LSC2 (Succinate--CoA ligase) in Candida albicans

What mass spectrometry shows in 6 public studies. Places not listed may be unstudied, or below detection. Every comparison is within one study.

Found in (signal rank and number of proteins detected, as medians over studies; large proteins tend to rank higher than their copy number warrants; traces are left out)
• cultured cells | #180 of 3600 (3 studies, 76 to 180)
• bone marrow-derived macrophages (Mus musculus with Candida albicans) | #410 of 9300 (1 study)

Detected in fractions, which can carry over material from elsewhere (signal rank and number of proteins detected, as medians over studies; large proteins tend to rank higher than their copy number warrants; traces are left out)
• cultured cells, mitochondria | #20 of 2000 (1 study)
• biofilm, extracellular vesicles | #70 of 400 (1 study)